## Caenorhabditis elegans cyp-35a5 CYtochrome P450 family

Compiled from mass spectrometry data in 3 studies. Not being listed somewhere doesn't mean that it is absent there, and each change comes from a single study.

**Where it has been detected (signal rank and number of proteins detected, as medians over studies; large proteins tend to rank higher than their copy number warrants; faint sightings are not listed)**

* young adult | #2100 of 4900 (1 study)

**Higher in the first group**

* ufd-3 mutant vs wild type, in whole Caenorhabditis elegans worms: 1.6× (n=3)

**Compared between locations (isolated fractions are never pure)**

* gonad vs intestine, tissue pooled from five worms, in Caenorhabditis elegans: quantified only in intestine, 5 worms (n=4)
* gonad vs intestine, in Caenorhabditis elegans: quantified only in intestine (n=3)